== Macaca fascicularis PITPNA (Phosphatidylinositol transfer protein alpha) ==

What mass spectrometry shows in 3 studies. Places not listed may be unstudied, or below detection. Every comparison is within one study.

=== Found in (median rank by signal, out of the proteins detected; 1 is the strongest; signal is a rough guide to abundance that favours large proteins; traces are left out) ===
* spinal cord: no. 540 of 5200 (1 study)
* cerebral cortex: no. 630 of 5300 (1 study)
* sperm: no. 450 of 1500 (1 study)

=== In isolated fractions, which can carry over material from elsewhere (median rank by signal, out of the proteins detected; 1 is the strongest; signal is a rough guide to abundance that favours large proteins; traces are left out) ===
* cerebral cortex, synaptosomes: no. 1000 of 7900 (1 study)